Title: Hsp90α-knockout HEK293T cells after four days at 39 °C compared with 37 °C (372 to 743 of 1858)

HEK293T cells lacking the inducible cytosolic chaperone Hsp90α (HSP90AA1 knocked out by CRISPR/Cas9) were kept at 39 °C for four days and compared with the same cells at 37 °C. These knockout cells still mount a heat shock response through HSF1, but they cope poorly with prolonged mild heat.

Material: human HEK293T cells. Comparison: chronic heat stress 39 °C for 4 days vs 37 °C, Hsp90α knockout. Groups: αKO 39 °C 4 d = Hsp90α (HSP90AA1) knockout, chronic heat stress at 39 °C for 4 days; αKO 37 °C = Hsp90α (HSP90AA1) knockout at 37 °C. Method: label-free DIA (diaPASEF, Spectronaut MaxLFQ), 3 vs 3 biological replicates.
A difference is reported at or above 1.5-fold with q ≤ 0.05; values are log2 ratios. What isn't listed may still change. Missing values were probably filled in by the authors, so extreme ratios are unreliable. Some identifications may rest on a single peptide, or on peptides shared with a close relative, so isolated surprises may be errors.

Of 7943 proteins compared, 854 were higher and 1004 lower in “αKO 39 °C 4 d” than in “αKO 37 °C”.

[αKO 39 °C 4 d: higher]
- Multiple epidermal growth factor-like domains protein 8 (MEGF8): +1.2, 3/3 agree
- Epsin-2 (EPN2): +1.2, 3/3 agree
- DBH-like monooxygenase protein 1 (MOXD1): +1.2, 3/3 agree
- Lysosomal phospholipase A and acyltransferase (PLA2G15): +1.2, 3/3 agree
- Forkhead box protein C1 (FOXC1): +1.2, 3/3 agree
- Membrane-associated phosphatidylinositol transfer protein 1 (PITPNM1): +1.2, 3/3 agree
- Angiomotin-like protein 2 (AMOTL2): +1.2, 3/3 agree
- Cytoplasmic FMR1-interacting protein 2 (CYFIP2): +1.2, 3/3 agree
- AN1-type zinc finger protein 3 (ZFAND3): +1.2, 3/3 agree
- Tight junction-associated protein 1 (TJAP1): +1.2, 3/3 agree
- Astrocytic phosphoprotein PEA-15 (PEA15): +1.2, 3/3 agree
- NPC intracellular cholesterol transporter 2 (NPC2): +1.2, 3/3 agree
- Electron transfer flavoprotein regulatory factor 1 (ETFRF1): +1.2, 3/3 agree
- Phytanoyl-CoA dioxygenase domain-containing protein 1 (PHYHD1): +1.2, 3/3 agree
- Ras-related protein Rab-2B (RAB2B): +1.2, 3/3 agree
- Cyclin-dependent kinases regulatory subunit 2 (CKS2): +1.1, 3/3 agree
- [F-actin]-monooxygenase MICAL1 (MICAL1): +1.1, 3/3 agree
- Alpha-parvin (PARVA): +1.1, 3/3 agree
- Sestrin-3 (SESN3): +1.1, 3/3 agree
- Mediator of RNA polymerase II transcription subunit 7 (MED7): +1.1, 3/3 agree
- Keratinocyte-associated transmembrane protein 2 (KCT2): +1.1, 3/3 agree
- Protein Shroom1 (SHROOM1): +1.1, 3/3 agree
- Homeobox protein Hox-A11 (HOXA11): +1.1, 3/3 agree
- WW domain-containing transcription regulator protein 1 (WWTR1): +1.1, 3/3 agree
- Coiled-coil domain-containing protein 102A (CCDC102A): +1.1, 3/3 agree
- Heat shock 70 kDa protein 13 (HSPA13): +1.1, 3/3 agree
- Serine racemase (SRR): +1.1, 3/3 agree
- Sepiapterin reductase (SPR): +1.1, 3/3 agree
- Guanine nucleotide-binding protein G(I)/G(S)/G(O) subunit gamma-12 (GNG12): +1.1, 3/3 agree
- Zinc finger matrin-type protein 3 (ZMAT3): +1.1, 3/3 agree
- Splicing regulator ARVCF (ARVCF): +1.1, 3/3 agree
- Protein disulfide-isomerase A4 (PDIA4): +1.1, 3/3 agree
- Cysteine-rich protein 2 (CRIP2): +1.1, 3/3 agree
- CUE domain-containing protein 2 (CUEDC2): +1.1, 3/3 agree
- Protein HEG homolog 1 (HEG1): +1.1, 3/3 agree
- Shugoshin 2 (SGO2): +1.1, 3/3 agree
- Muscleblind-like protein 2 (MBNL2): +1.1, 3/3 agree
- Uridine-cytidine kinase 1 (UCK1): +1.1, 3/3 agree
- Ras-related protein Rab-27A (RAB27A): +1.1, 3/3 agree
- Transcriptional coactivator YAP1 (YAP1): +1.1, 3/3 agree
- Cell surface hyaluronidase CEMIP2 (CEMIP2): +1.1, 3/3 agree
- Integrin alpha-1 (ITGA1): +1.1, 3/3 agree
- Tetratricopeptide repeat protein 9A (TTC9): +1.1, 3/3 agree
- Perilipin-2 (PLIN2): +1.1, 3/3 agree
- Heat shock protein beta-8 (HSPB8): +1.1, 3/3 agree
- Low-density lipoprotein receptor-related protein 10 (LRP10): +1.1, 3/3 agree
- G-protein-signaling modulator 2 (GPSM2): +1.1, 3/3 agree
- Microtubule-associated protein RP/EB family member 3 (MAPRE3): +1.1, 3/3 agree
- Sideroflexin-5 (SFXN5): +1.1, 3/3 agree
- Protein kinase C zeta type (PRKCZ): +1.1, 3/3 agree
- Microtubule-associated protein 1 light chain 3 beta 2 (MAP1LC3B2/MAP1LC3B): +1.1, 3/3 agree
- Armadillo repeat-containing X-linked protein 3 (ARMCX3): +1.1, 3/3 agree
- Probable serine carboxypeptidase CPVL (CPVL): +1.1, 3/3 agree
- Gem-associated protein 8 (GEMIN8): +1.1, 3/3 agree
- HLA class II histocompatibility antigen, DP alpha 1 chain (HLA-DPA1): +1.1, 3/3 agree
- Calponin-3 (CNN3): +1.1, 3/3 agree
- Prolow-density lipoprotein receptor-related protein 1 (LRP1): +1.1, 3/3 agree
- VIP36-like protein (LMAN2L): +1.1, 3/3 agree
- Rab GTPase-activating protein 1 (RABGAP1): +1.1, 3/3 agree
- Paraoxonase 2, isoform CRA_a (PON2): +1.1, 3/3 agree
- Alpha-tocopherol transfer protein-like (TTPAL): +1.1, 3/3 agree
- Metalloproteinase inhibitor 1 (TIMP1): +1.1, 3/3 agree
- Transmembrane protein 59 (TMEM59): +1.1, 3/3 agree
- Probable JmjC domain-containing histone demethylation protein 2C (JMJD1C): +1.1, 3/3 agree
- Cyclic GMP-AMP phosphodiesterase SMPDL3A (SMPDL3A): +1.1, 3/3 agree
- Ras-related protein Rab-18 (RAB18): +1.1, 3/3 agree
- Formin-2 (FMN2): +1.1, 3/3 agree
- Homeobox protein Hox-C8 (HOXC8): +1.1, 3/3 agree
- Solute carrier family 12 member 7 (SLC12A7): +1.1, 3/3 agree
- Protocadherin-7 (PCDH7): +1.1, 3/3 agree
- Protein CREG1 (CREG1): +1.1, 3/3 agree
- Hydroxyacylglutathione hydrolase, mitochondrial (HAGH): +1.1, 3/3 agree
- Formylglycine-generating enzyme (SUMF1): +1.1, 3/3 agree
- UDP-glucose 4-epimerase (GALE): +1.1, 3/3 agree
- C1GALT1-specific chaperone 1 (C1GALT1C1): +1.1, 3/3 agree
- DCC-interacting protein 13-beta (APPL2): +1.1, 3/3 agree
- RAB6-interacting golgin (GORAB): +1.1, 3/3 agree
- Chaperone Ric-8B (RIC8B): +1.1, 3/3 agree
- Non-lysosomal glucosylceramidase (GBA2): +1.0, 3/3 agree
- Peroxisomal membrane protein PEX13 (PEX13): +1.0, 3/3 agree
- Prenylcysteine oxidase 1-like (PCYOX1L): +1.0, 3/3 agree
- UBA-like domain-containing protein 2 (UBALD2): +1.0, 3/3 agree
- NADH dehydrogenase [ubiquinone] 1 subunit C1, mitochondrial (NDUFC1): +1.0, 3/3 agree
- Tissue alpha-L-fucosidase (FUCA1): +1.0, 3/3 agree
- taurus) similar to Complement C4-A precursor (ENSEMBL:ENSBTAP00000007350): +1.0, 3/3 agree
- Palladin (PALLD): +1.0, 3/3 agree
- Transmembrane and coiled-coil domain protein 3 (TMCC3): +1.0, 3/3 agree
- Uncharacterized protein KIAA0513 (KIAA0513): +1.0, 3/3 agree
- Protein Niban 1 (NIBAN1): +1.0, 3/3 agree
- Seizure 6-like protein 2 (SEZ6L2): +1.0, 3/3 agree
- ADP-ribosylation factor 4 (ARF4): +1.0, 3/3 agree
- Transmembrane 9 superfamily member 4 (TM9SF4): +1.0, 3/3 agree
- Probable splicing factor YJU2B (YJU2B): +1.0, 3/3 agree
- Protein mono-ADP-ribosyltransferase PARP16 (PARP16): +1.0, 3/3 agree
- Chondroitin sulfate glucuronyltransferase (CHPF2): +1.0, 3/3 agree
- Disks large-associated protein 4 (DLGAP4): +1.0, 3/3 agree
- DNA-binding protein inhibitor ID-3 (ID3): +1.0, 3/3 agree
- Ferric-chelate reductase 1 (FRRS1): +1.0, 3/3 agree
- EKC/KEOPS complex subunit GON7 (GON7): +1.0, 3/3 agree
- Endoplasmic reticulum metallopeptidase 1 (ERMP1): +1.0, 3/3 agree
- Lysosomal alpha-mannosidase (MAN2B1): +1.0, 3/3 agree
- Homeobox-containing protein 1 (HMBOX1): +1.0, 3/3 agree
- DNA dC->dU-editing enzyme APOBEC-3F (APOBEC3F): +1.0, 3/3 agree
- Fructose-2,6-bisphosphatase TIGAR (TIGAR): +1.0, 3/3 agree
- Lysyl oxidase homolog 4 (LOXL4): +1.0, 3/3 agree
- Tropomyosin alpha-4 chain (TPM4): +1.0, 3/3 agree
- Mitochondrial transcription rescue factor 1 (MTRES1): +1.0, 3/3 agree
- Signal transducer and activator of transcription 2 (STAT2): +1.0, 3/3 agree
- Pleckstrin homology domain-containing family A member 1 (PLEKHA1): +1.0, 3/3 agree
- Gamma-enolase (ENO2): +1.0, 3/3 agree
- Acyl-CoA-binding domain-containing protein 7 (ACBD7): +1.0, 3/3 agree
- E3 SUMO-protein ligase ZBED1 (ZBED1): +1.0, 3/3 agree
- Transcription cofactor vestigial-like protein 4 (VGLL4): +1.0, 3/3 agree
- Pirin (PIR): +1.0, 3/3 agree
- Outer kinetochore KNL1 complex subunit ZWINT (ZWINT): +1.0, 3/3 agree
- Alpha-(1,6)-fucosyltransferase (FUT8): +1.0, 3/3 agree
- Testin (TES): +1.0, 3/3 agree
- Solute carrier family 67 member A1 (SLC67A1): +1.0, 3/3 agree
- Progranulin (GRN): +1.0, 3/3 agree
- Sterile alpha motif domain-containing protein 11 (SAMD11): +1.0, 3/3 agree
- Zinc finger FYVE domain-containing protein 1 (ZFYVE1): +1.0, 3/3 agree
- COMM domain-containing protein 1 (COMMD1): +1.0, 3/3 agree
- Exostosin-2 (EXT2): +1.0, 3/3 agree
- Nicotinamide/nicotinic acid mononucleotide adenylyltransferase 1 (NMNAT1): +1.0, 3/3 agree
- N-acetylglucosamine-6-sulfatase (GNS): +1.0, 3/3 agree
- Myosin-14 (MYH14): +1.0, 3/3 agree
- Major facilitator superfamily domain-containing protein 10 (MFSD10): +1.0, 3/3 agree
- SUN domain-containing protein 2 (SUN2): +1.0, 3/3 agree
- C-type mannose receptor 2 (MRC2): +1.0, 3/3 agree
- Tumor protein p63-regulated gene 1-like protein (TPRG1L): +1.0, 3/3 agree
- 1-acyl-sn-glycerol-3-phosphate acyltransferase delta (AGPAT4): +1.0, 3/3 agree
- Receptor expression-enhancing protein 3 (REEP3): +1.0, 3/3 agree
- AT-rich interactive domain-containing protein 5B (ARID5B): +1.0, 3/3 agree
- Peroxidasin homolog (PXDN): +1.0, 3/3 agree
- Nucleotide triphosphate diphosphatase NUDT15 (NUDT15): +1.0, 3/3 agree
- Kit ligand (KITLG): +1.0, 3/3 agree
- Phosphatidylcholine transfer protein (PCTP): +1.0, 3/3 agree
- Echinoderm microtubule-associated protein-like 2 (EML2): +1.0, 3/3 agree
- Protein OS-9 (OS9): +1.0, 3/3 agree
- Prelamin-A/C (LMNA): +1.0, 3/3 agree
- Deaminated glutathione amidase (NIT1): +1.0, 3/3 agree
- Peptidyl-glycine alpha-amidating monooxygenase (PAM): +1.0, 3/3 agree
- Protein lin-9 homolog (LIN9): +1.0, 3/3 agree
- E3 ubiquitin-protein ligase RNF146 (RNF146): +1.0, 3/3 agree
- Tetratricopeptide repeat protein 9C (TTC9C): +0.9, 3/3 agree
- Annexin A4 (ANXA4): +0.9, 3/3 agree
- Rootletin (CROCC): +0.9, 3/3 agree
- Osteopetrosis-associated transmembrane protein 1 (OSTM1): +0.9, 3/3 agree
- Tax1-binding protein 1 (TAX1BP1): +0.9, 3/3 agree
- Delta(14)-sterol reductase TM7SF2 (TM7SF2): +0.9, 3/3 agree
- Annexin A3 (ANXA3): +0.9, 3/3 agree
- SWI/SNF-related matrix-associated actin-dependent regulator of chromatin subfamily A member 2 (SMARCA2): +0.9, 3/3 agree
- Transcription initiation factor IIB (GTF2B): +0.9, 3/3 agree
- 6-phosphogluconolactonase (PGLS): +0.9, 3/3 agree
- Putative hydrolase DDAH2 (DDAH2): +0.9, 3/3 agree
- Triple QxxK/R motif-containing protein (TRIQK): +0.9, 3/3 agree
- Ral guanine nucleotide dissociation stimulator-like 2 (RGL2): +0.9, 3/3 agree
- Receptor-type tyrosine-protein phosphatase eta (PTPRJ): +0.9, 3/3 agree
- SWI/SNF complex subunit SMARCC2 (SMARCC2): +0.9, 3/3 agree
- Bis(5'-adenosyl)-triphosphatase ENPP4 (ENPP4): +0.9, 3/3 agree
- CTD nuclear envelope phosphatase 1 (CTDNEP1): +0.9, 3/3 agree
- Arpin (C15orf38-AP3S2): +0.9, 3/3 agree
- Peptidyl-prolyl cis-trans isomerase C (PPIC): +0.9, 3/3 agree
- Mammalian ependymin-related protein 1 (EPDR1): +0.9, 3/3 agree
- Kelch-like protein 8 (KLHL8): +0.9, 3/3 agree
- Bifunctional epoxide hydrolase 2 (EPHX2): +0.9, 3/3 agree
- COUP transcription factor 1 (NR2F1): +0.9, 3/3 agree
- Gamma-aminobutyric acid receptor-associated protein-like 2 (GABARAPL2): +0.9, 3/3 agree
- Dehydrogenase/reductase SDR family member 7 (DHRS7): +0.9, 3/3 agree
- Histone H1.0 (H1-0): +0.9, 3/3 agree
- Death-associated protein kinase 1 (DAPK1): +0.9, 3/3 agree
- Soluble lamin-associated protein of 75 kDa (FAM169A): +0.9, 3/3 agree
- Delta-1-pyrroline-5-carboxylate dehydrogenase, mitochondrial (ALDH4A1): +0.9, 3/3 agree
- Lipoamide acyltransferase component of branched-chain alpha-keto acid dehydrogenase complex, mitochondrial (DBT): +0.9, 3/3 agree
- Protein FAM83D (FAM83D): +0.9, 3/3 agree
- Soluble calcium-activated nucleotidase 1 (CANT1): +0.9, 3/3 agree
- PPP2R1A-PPP2R2A-interacting phosphatase regulator 1 (PABIR1): +0.9, 3/3 agree
- Protein-tyrosine sulfotransferase 1 (TPST1): +0.9, 3/3 agree
- Transcription factor GATA-6 (GATA6): +0.9, 3/3 agree
- IgG receptor FcRn large subunit p51 (FCGRT): +0.9, 3/3 agree
- Protein fem-1 homolog B (FEM1B): +0.9, 3/3 agree
- Kinesin-like protein KIFC1 (KIFC1): +0.9, 3/3 agree
- Golgin subfamily A member 4 (GOLGA4): +0.9, 3/3 agree
- Transmembrane protein 120A (TMEM120A): +0.9, 3/3 agree
- Splicing regulatory glutamine/lysine-rich protein 1 (SREK1): +0.9, 3/3 agree
- Tetratricopeptide repeat protein 38 (TTC38): +0.9, 3/3 agree

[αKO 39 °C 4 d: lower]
- 2-oxoglutarate dehydrogenase-like, mitochondrial (OGDHL): -1.2, 3/3 agree
- Leucine-rich repeat-containing protein 14 (LRRC14): -1.2, 3/3 agree
- 5-aminolevulinate synthase, non-specific, mitochondrial (ALAS1): -1.2, 3/3 agree
- Mitochondrial ribonuclease P catalytic subunit (PRORP): -1.2, 3/3 agree
- Cytochrome c oxidase assembly protein COX18, mitochondrial (COX18): -1.2, 3/3 agree
- Endonuclease III-like protein 1 (NTHL1): -1.2, 3/3 agree
- Arylsulfatase J (ARSJ): -1.2, 3/3 agree
- Probable U3 small nucleolar RNA-associated protein 11 (UTP11): -1.2, 3/3 agree
- Integrin alpha-4 (ITGA4): -1.2, 3/3 agree
- E3 ubiquitin-protein ligase RAD18 (RAD18): -1.2, 3/3 agree
- NF-kappa-B-repressing factor (NKRF): -1.2, 3/3 agree
- F-box only protein 17 (FBXO17): -1.2, 3/3 agree
- Histone H3.2 (H3C15): -1.2, 3/3 agree
- Probable ATP-dependent RNA helicase DDX52 (DDX52): -1.2, 3/3 agree
- Glutathione S-transferase Mu 5 (GSTM5): -1.2, 3/3 agree
- Pseudouridylate synthase PUS7L (PUS7L): -1.2, 3/3 agree
- RasGAP-activating-like protein 1 (RASAL1): -1.2, 3/3 agree
- Nucleic acid dioxygenase ALKBH1 (ALKBH1): -1.2, 3/3 agree
- Isopentenyl-diphosphate Delta-isomerase 1 (IDI1): -1.2, 3/3 agree
- Probable ATP-dependent RNA helicase DHX37 (DHX37): -1.2, 3/3 agree
- Ubiquitin carboxyl-terminal hydrolase 3 (USP3): -1.2, 3/3 agree
- Homeobox protein TGIF2 (TGIF2): -1.2, 3/3 agree
- Ketohexokinase (KHK): -1.2, 3/3 agree
- Long-chain-fatty-acid--CoA ligase 4 (ACSL4): -1.1, 3/3 agree
- Probable ribosome biogenesis protein RLP24 (RSL24D1): -1.1, 3/3 agree
- Ribosome biogenesis protein NOP53 (NOP53): -1.1, 3/3 agree
- Mevalonate kinase (MVK): -1.1, 3/3 agree
- Podocalyxin-like protein 2 (PODXL2): -1.1, 3/3 agree
- rRNA-processing protein FCF1 homolog (FCF1): -1.1, 3/3 agree
- Calpain-5 (CAPN5): -1.1, 3/3 agree
- Probable ATP-dependent RNA helicase DDX56 (DDX56): -1.1, 3/3 agree
- Mitochondrial tRNA methylthiotransferase CDK5RAP1 (CDK5RAP1): -1.1, 3/3 agree
- Coiled-coil domain-containing protein 86 (CCDC86): -1.1, 3/3 agree
- Protein ITPRID2 (ITPRID2): -1.1, 3/3 agree
- Notchless protein homolog 1 (NLE1): -1.1, 3/3 agree
- Nucleolar protein 8 (NOL8): -1.1, 3/3 agree
- Spindle and kinetochore-associated protein 3 (SKA3): -1.1, 3/3 agree
- Ribosomal RNA processing protein 1 homolog B (RRP1B): -1.1, 3/3 agree
- Phosphatidylinositol N-acetylglucosaminyltransferase subunit Q (PIGQ): -1.1, 3/3 agree
- HCG1984214, isoform CRA_a (hCG_1984214): -1.1, 3/3 agree
- Neuropilin-2 (NRP2): -1.1, 3/3 agree
- Transmembrane protein 161A (TMEM161A): -1.1, 3/3 agree
- Protein RRP5 homolog (PDCD11): -1.1, 3/3 agree
- Ribosomal RNA processing protein 1 homolog A (RRP1): -1.1, 3/3 agree
- Small ribosomal subunit protein mS33 (MRPS33): -1.1, 3/3 agree
- Ribosome biogenesis protein BMS1 homolog (BMS1): -1.1, 3/3 agree
- Armadillo repeat-containing protein 6 (ARMC6): -1.1, 3/3 agree
- WD repeat-containing protein 43 (WDR43): -1.1, 3/3 agree
- Zinc finger protein 746 (ZNF746/ZNF783/ZNF767P): -1.1, 3/3 agree
- 5-taurinomethyluridine-[tRNA] synthase subunit MTO1, mitochondrial (MTO1): -1.1, 3/3 agree
- Transmembrane protein 177 (TMEM177): -1.1, 3/3 agree
- Bystin (BYSL): -1.1, 3/3 agree
- Nucleolar complex protein 2 homolog (NOC2L): -1.1, 3/3 agree
- Cytochrome c oxidase subunit 7A2-like, mitochondrial (COX7A2L): -1.1, 3/3 agree
- Inosine-5'-monophosphate dehydrogenase 1 (IMPDH1): -1.1, 3/3 agree
- WD repeat-containing protein 3 (WDR3): -1.1, 3/3 agree
- 28S rRNA (cytosine-C(5))-methyltransferase (NSUN5): -1.1, 3/3 agree
- WD repeat-containing protein 36 (WDR36): -1.1, 3/3 agree
- U3 small nucleolar RNA-associated protein 18 homolog (UTP18): -1.1, 3/3 agree
- Pumilio homolog 3 (PUM3): -1.1, 3/3 agree
- Probable helicase senataxin (SETX): -1.1, 3/3 agree
- mRNA turnover protein 4 homolog (MRTO4): -1.1, 3/3 agree
- Cytochrome b-245 light chain (CYBA): -1.1, 3/3 agree
- Ubiquitin-conjugating enzyme E2 T (UBE2T): -1.1, 3/3 agree
- Presenilin-associated rhomboid-like protein, mitochondrial (PARL): -1.1, 3/3 agree
- Importin-4 (IPO4): -1.1, 3/3 agree
- Large ribosomal subunit protein uL24m (MRPL24): -1.1, 3/3 agree
- Serine/threonine-protein kinase VRK1 (VRK1): -1.1, 3/3 agree
- Large ribosomal subunit protein bL20m (MRPL20): -1.1, 3/3 agree
- DNA-directed RNA polymerase, mitochondrial (POLRMT): -1.1, 3/3 agree
- Protein timeless homolog (TIMELESS): -1.1, 3/3 agree
- Histone H1.4 (H1-4): -1.1, 3/3 agree
- Nuclear factor 1 X-type (NFIX): -1.1, 3/3 agree
- Lipoyl synthase, mitochondrial (LIAS): -1.1, 3/3 agree
- Protein LRATD2 (LRATD2): -1.1, 3/3 agree
- Nuclear protein AMMECR1 (AMMECR1): -1.1, 3/3 agree
- Steroid hormone receptor ERR1 (ESRRA): -1.1, 3/3 agree
- TIMELESS-interacting protein (TIPIN): -1.1, 3/3 agree
- Mitochondrial mRNA pseudouridine synthase RPUSD3 (RPUSD3): -1.1, 3/3 agree
- Elongation factor G, mitochondrial (GFM1): -1.1, 3/3 agree
- Protein angel homolog 2 (ANGEL2): -1.1, 3/3 agree
- tRNA (cytosine(72)-C(5))-methyltransferase NSUN6 (NSUN6): -1.1, 3/3 agree
- Tudor domain-containing protein 3 (TDRD3): -1.1, 3/3 agree
- Protein adenylyltransferase SelO, mitochondrial (SELENOO): -1.1, 3/3 agree
- Large ribosomal subunit protein bL21m (MRPL21): -1.1, 3/3 agree
- WD repeat-containing protein 75 (WDR75): -1.1, 3/3 agree
- Phosphatidylinositol 3-kinase regulatory subunit beta (PIK3R2): -1.1, 3/3 agree
- Alpha-1B-glycoprotein (A1BG): -1.1, 3/3 agree
- Spindle and kinetochore-associated protein 2 (SKA2): -1.1, 3/3 agree
- Prostacyclin synthase (PTGIS): -1.1, 3/3 agree
- Adenylosuccinate lyase (ADSL): -1.1, 3/3 agree
- Leucine-rich repeat and WD repeat-containing protein 1 (LRWD1): -1.1, 3/3 agree
- Zinc finger protein 195 (ZNF195): -1.1, 3/3 agree
- BEN domain-containing protein 7 (BEND7): -1.1, 3/3 agree
- Large ribosomal subunit protein bL34m (MRPL34): -1.1, 3/3 agree
- Large ribosomal subunit protein mL66 (MRPS18A): -1.1, 3/3 agree
- Large ribosomal subunit protein bL33m (MRPL33): -1.1, 3/3 agree
- Max-binding protein MNT (MNT): -1.1, 3/3 agree
- Serine hydrolase RBBP9 (RBBP9): -1.1, 3/3 agree
- Transferrin receptor protein 1 (TFRC): -1.1, 3/3 agree
- Structure-specific endonuclease subunit MUS81 (MUS81): -1.1, 3/3 agree
- Small ribosomal subunit protein mS40 (MRPS18B): -1.1, 3/3 agree
- PAP associated domain containing 5 (TENT4B): -1.0, 3/3 agree
- N-acetylgalactosamine kinase (GALK2): -1.0, 3/3 agree
- Interferon-stimulated 20 kDa exonuclease-like 2 (ISG20L2): -1.0, 3/3 agree
- Large ribosomal subunit protein uL14m (MRPL14): -1.0, 3/3 agree
- cGMP-inhibited 3',5'-cyclic phosphodiesterase 3B (PDE3B): -1.0, 3/3 agree
- 7-dehydrocholesterol reductase (DHCR7): -1.0, 3/3 agree
- Katanin p80 WD40 repeat-containing subunit B1 (KATNB1): -1.0, 3/3 agree
- U3 small nucleolar RNA-associated protein NOL7 (NOL7): -1.0, 3/3 agree
- DDB1- and CUL4-associated factor 13 (DCAF13): -1.0, 3/3 agree
- Ribosomal oxygenase 2 (RIOX2): -1.0, 3/3 agree
- Periodic tryptophan protein 2 homolog (PWP2): -1.0, 3/3 agree
- Dimethyladenosine transferase 2, mitochondrial (TFB2M): -1.0, 3/3 agree
- Protein AATF (AATF): -1.0, 3/3 agree
- ATP-binding cassette sub-family F member 3 (ABCF3): -1.0, 3/3 agree
- Small ribosomal subunit protein bS16m (MRPS16): -1.0, 3/3 agree
- AP-5 complex subunit beta-1 (AP5B1): -1.0, 3/3 agree
- Probable ATP-dependent RNA helicase DDX28 (DDX28): -1.0, 3/3 agree
- RecQ-mediated genome instability protein 1 (RMI1): -1.0, 3/3 agree
- Transducin beta-like protein 3 (TBL3): -1.0, 3/3 agree
- Protein MTO1 homolog, mitochondrial (MTO1): -1.0, 3/3 agree
- Mitochondrial assembly of ribosomal large subunit protein 1 (MALSU1): -1.0, 3/3 agree
- Large ribosomal subunit protein uL23m (MRPL23): -1.0, 3/3 agree
- tRNA-splicing endonuclease subunit Sen54 (TSEN54): -1.0, 3/3 agree
- Coiled-coil domain-containing protein 137 (CCDC137): -1.0, 3/3 agree
- AP-1 complex subunit gamma-like 2 (AP1G2): -1.0, 3/3 agree
- pre-rRNA 2'-O-ribose RNA methyltransferase FTSJ3 (FTSJ3): -1.0, 3/3 agree
- Nucleolar protein 6 (NOL6): -1.0, 3/3 agree
- Programmed cell death protein 4 (PDCD4): -1.0, 3/3 agree
- Large ribosomal subunit protein uL2m (MRPL2): -1.0, 3/3 agree
- rRNA methyltransferase 1, mitochondrial (MRM1): -1.0, 3/3 agree
- Mitochondrial intermediate peptidase (MIPEP): -1.0, 3/3 agree
- U3 small nucleolar RNA-associated protein 25 homolog (UTP25): -1.0, 3/3 agree
- Mis18-binding protein 1 (MIS18BP1): -1.0, 3/3 agree
- ATP-binding cassette sub-family C member 4 (ABCC4): -1.0, 3/3 agree
- Methionine--tRNA ligase, mitochondrial (MARS2): -1.0, 3/3 agree
- ATP-dependent DNA/RNA helicase DHX36 (DHX36): -1.0, 3/3 agree
- Nucleolar protein 10 (NOL10): -1.0, 3/3 agree
- U3 small nucleolar RNA-associated protein 6 homolog (UTP6): -1.0, 3/3 agree
- Cytochrome c oxidase assembly protein COX11, mitochondrial (COX11): -1.0, 3/3 agree
- Glucose-6-phosphate exchanger SLC37A4 (SLC37A4): -1.0, 3/3 agree
- tRNA-dihydrouridine(20) synthase [NAD(P)+]-like (DUS2): -1.0, 3/3 agree
- cDNA FLJ60124, highly similar to Mitochondrial dicarboxylate carrier (B4DLN1): -1.0, 3/3 agree
- Alpha-galactosidase A (GLA): -1.0, 3/3 agree
- Transcription termination factor 4, mitochondrial (MTERF4): -1.0, 3/3 agree
- Zinc finger CCHC domain-containing protein 3 (ZCCHC3): -1.0, 3/3 agree
- Peptidyl-tRNA hydrolase (PTRH1): -1.0, 3/3 agree
- REST corepressor 2 (RCOR2): -1.0, 3/3 agree
- Large ribosomal subunit protein mL65 (MRPS30): -1.0, 3/3 agree
- Nucleolar and coiled-body phosphoprotein 1 (NOLC1): -1.0, 3/3 agree
- FAST kinase domain-containing protein 1, mitochondrial (FASTKD1): -1.0, 3/3 agree
- Peroxisomal leader peptide-processing protease (TYSND1): -1.0, 3/3 agree
- tRNA (adenine(58)-N(1))-methyltransferase catalytic subunit TRMT61A (TRMT61A): -1.0, 3/3 agree
- Synaptophysin (SYP): -1.0, 3/3 agree
- UDP-N-acetylhexosamine pyrophosphorylase-like protein 1 (UAP1L1): -1.0, 3/3 agree
- Serine/threonine-protein kinase Chk1 (CHEK1): -1.0, 3/3 agree
- tRNA pseudouridine(38/39) synthase (PUS3): -1.0, 3/3 agree
- Short-chain specific acyl-CoA dehydrogenase, mitochondrial (ACADS): -1.0, 3/3 agree
- Proteasome activator complex subunit 4 (PSME4): -1.0, 3/3 agree
- Small ribosomal subunit protein mS29 (DAP3): -1.0, 3/3 agree
- Nucleolar protein 16 (NOP16): -1.0, 3/3 agree
- 28S rRNA (cytosine(4447)-C(5))-methyltransferase (NOP2): -1.0, 3/3 agree
- WD repeat-containing protein 46 (WDR46): -1.0, 3/3 agree
- Ribosome biogenesis regulatory protein homolog (RRS1): -1.0, 3/3 agree
- Large ribosomal subunit protein mL41 (MRPL41): -1.0, 3/3 agree
- G protein-coupled receptor kinase 6 (GRK6): -1.0, 3/3 agree
- TBC1 domain family member 8B (TBC1D8B): -1.0, 3/3 agree
- F-box only protein 9 (FBXO9): -1.0, 3/3 agree
- Pescadillo homolog (PES1): -1.0, 3/3 agree
- Alpha-N-acetylglucosaminidase (NAGLU): -1.0, 3/3 agree
- Glycerol kinase (GK): -1.0, 3/3 agree
- Squalene synthase (FDFT1): -1.0, 3/3 agree
- U3 small nucleolar RNA-associated protein 4 homolog (UTP4): -1.0, 3/3 agree
- A-kinase anchor protein 1, mitochondrial (AKAP1): -1.0, 3/3 agree
- Small ribosomal subunit protein uS3m (MRPS24): -1.0, 3/3 agree
- Large ribosomal subunit protein uL3m (MRPL3): -1.0, 3/3 agree
- Small ribosomal subunit protein uS5m (MRPS5): -1.0, 3/3 agree
- MARCKS-related protein (MARCKSL1): -1.0, 3/3 agree
- FAST kinase domain-containing protein 5, mitochondrial (FASTKD5): -1.0, 3/3 agree
- D-aminoacyl-tRNA deacylase 2 (DTD2): -1.0, 3/3 agree
- Programmed cell death protein 2 (PDCD2): -1.0, 3/3 agree
- 5-phosphohydroxy-L-lysine phospho-lyase (PHYKPL): -1.0, 3/3 agree
- Helicase-like transcription factor (HLTF): -1.0, 3/3 agree
- Large ribosomal subunit protein uL11m (MRPL11): -1.0, 3/3 agree
- IQ calmodulin-binding motif-containing protein 1 (IQCB1): -1.0, 3/3 agree